Rattus norvegicus P83121 Urinary protein 3

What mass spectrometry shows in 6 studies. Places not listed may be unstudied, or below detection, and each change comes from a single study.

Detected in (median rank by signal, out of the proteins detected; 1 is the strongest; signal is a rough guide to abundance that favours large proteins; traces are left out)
urine | no. 150 of 1900 (1 study)
liver | no. 2300 of 3700 (1 study)

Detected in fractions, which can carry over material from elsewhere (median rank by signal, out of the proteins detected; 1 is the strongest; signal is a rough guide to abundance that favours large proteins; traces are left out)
urine, extracellular vesicles | no. 110 of 410 (1 study)
liver, microsomes | no. 460 of 5400 (1 study)
primary hepatocytes, culture medium | no. 190 of 720 (1 study)

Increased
lung tissue of rats; 3 h after oleic acid vs before treatment: 4.8x (n=3)